Small molecules identified in human HuH-7 hepatoma cells engineered for NAFLD risk genes and loaded with oleate

HuH-7 is a human hepatocellular carcinoma line widely used as a model of liver cells. Here it was engineered to overexpress or knock down GCKR, PPP1R3B or TM6SF2, three genes whose common variants affect the risk of non-alcoholic fatty liver disease, including the GCKR P446L and TM6SF2 E167K risk alleles. The cells were switched to delipidated serum and then given oleic acid bound to albumin to load them with fat before collection. Samples from all lines and their control lines are pooled here, and compounds were named by matching fragment spectra to reference libraries.

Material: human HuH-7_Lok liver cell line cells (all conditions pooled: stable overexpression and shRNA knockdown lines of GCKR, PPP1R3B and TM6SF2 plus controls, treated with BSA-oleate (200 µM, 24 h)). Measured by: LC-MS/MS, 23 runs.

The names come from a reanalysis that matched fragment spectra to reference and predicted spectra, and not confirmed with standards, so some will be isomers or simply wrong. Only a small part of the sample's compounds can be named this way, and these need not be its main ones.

{"Metabolite": "N1-Acetylspermidine", "Runs identified in": "19/23"}
{"Metabolite": "Spermidine", "Runs identified in": "13/23"}
{"Metabolite": "Glycerophosphocholine", "Runs identified in": "7/23"}
{"Metabolite": "Glutamic acid", "Runs identified in": "4/23"}

Spermidine and its breakdown product N1-acetylspermidine are both found, reflecting active polyamine synthesis and catabolism in these fast-growing tumour cells. Glycerophosphocholine is a product of phosphatidylcholine turnover, relevant in cells loaded with fatty acid. This is a short list of library matches and does not cover most major metabolites. All samples come from one cell line, so the replicates are repeat cultures rather than separate individuals.